Title: Bos taurus Microtubule-associated protein RP/EB family member 1 (MAPRE1) [Q3ZBD9]

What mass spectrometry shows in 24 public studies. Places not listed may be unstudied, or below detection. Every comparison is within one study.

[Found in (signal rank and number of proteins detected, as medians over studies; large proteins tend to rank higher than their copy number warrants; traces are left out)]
- granulosa cells; #470 of 4100 (1 study)
- testis; #520 of 4400 (1 study)
- endometrial epithelial cells; #380 of 1700 (1 study)
- cumulus cells; #450 of 2100 (1 study)
- oocytes; #280 of 840 (1 study)
- kidney; #830 of 5200 (1 study)
- MDBK cells (Bos taurus with Caprine alphaherpesvirus 1); #650 of 3100 (1 study)
- rumen epithelium; #650 of 3000 (1 study)
- MDBK cells; #670 of 3100 (1 study)
- blastocyst; #610 of 2300 (1 study)
- anterior pituitary; #850 of 3800 (1 study)
- vitreous humor; #590 of 1200 (1 study)
- corpus luteum; #740 of 1700 (1 study)
- arcuate nucleus; #1400 of 4300 (1 study)
- embryo; #880 of 1700 (1 study)
- myoblasts; #1500 of 4800 (1 study)
- cerebral cortex; #780 of 1200 (1 study)
- 8-12 cell embryo; #950 of 1600 (1 study)
- submandibular gland; #1300 of 3100 (1 study)
- peripheral blood lymphocytes; #1000 of 1900 (1 study)
- milk somatic cells; #980 of 1500 (1 study)

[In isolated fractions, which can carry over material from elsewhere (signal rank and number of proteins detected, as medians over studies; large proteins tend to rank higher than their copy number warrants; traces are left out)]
- oviduct, decellularized extracellular matrix; #220 of 2500 (1 study)
- endometrium, decellularized extracellular matrix; #320 of 1900 (1 study)
- lens cortex, soluble fraction; #190 of 710 (1 study)
- lens cortex, insoluble fraction; #340 of 1200 (1 study)
- ovarian medulla, decellularized extracellular matrix; #520 of 2200 (1 study)
- uterine fluid, extracellular vesicles; #540 of 2100 (1 study)

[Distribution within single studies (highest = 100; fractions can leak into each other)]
- oviduct decellularized extracellular matrix 100, endometrium decellularized extracellular matrix 64, ovarian medulla decellularized extracellular matrix 35, ovarian cortex decellularized extracellular matrix 33

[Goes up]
- heat inactivation after EV depletion vs no heat inactivation — small extracellular vesicles isolated by ultracentrifugation from foetal bovine serum — 2.1x (n=3)

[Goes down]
- pregnancy month >7 vs month 1-2 — corpus luteum of German Fleckvieh dairy cows — 1.5x (n=8)

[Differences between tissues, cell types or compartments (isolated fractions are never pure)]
- endometrium vs oviduct — Bos taurus decellularized extracellular matrix — 1.6x lower (n=10)
- outer cortex region 1 vs outer cortex region 2 — soluble fraction of lens cortex fiber cells from bovine lenses — 1.7x higher (n=4)
- outer cortex region 2 vs inner cortex — soluble fraction of lens cortex fiber cells from bovine lenses — 1.9x higher (n=4)